SLC1A4 Amino acid transporter in Sus scrofa [I3LAL2]

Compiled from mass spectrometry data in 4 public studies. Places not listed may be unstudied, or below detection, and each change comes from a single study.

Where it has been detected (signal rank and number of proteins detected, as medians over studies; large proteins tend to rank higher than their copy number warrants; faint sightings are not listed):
caudate nucleus	rank 1700 of 5100 (1 study)
cerebral cortex	rank 1600 of 4600 (1 study)
anterior pituitary cells	rank 3100 of 6400 (1 study)
pancreas	rank 3300 of 6900 (1 study)
pancreatic ductal organoids	rank 5600 of 8300 (1 study)